# PP1 (Serine/threonine-protein phosphatase) in Plasmodium falciparum

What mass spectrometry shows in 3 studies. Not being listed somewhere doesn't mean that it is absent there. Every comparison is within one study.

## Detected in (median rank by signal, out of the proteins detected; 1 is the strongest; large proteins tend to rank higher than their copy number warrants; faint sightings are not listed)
- gametocytes  rank 77 of 2400 (1 study)
- ookinetes  rank 140 of 1400 (1 study)

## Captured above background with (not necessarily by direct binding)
- streptavidin pull-downs from schizont-stage Plasmodium falciparum NF54 parasites cultured in human erythrocytes | PfSAMS-GFP-BirA pull-down vs wild-type NF54 control pull-down | 3.3× (n=3)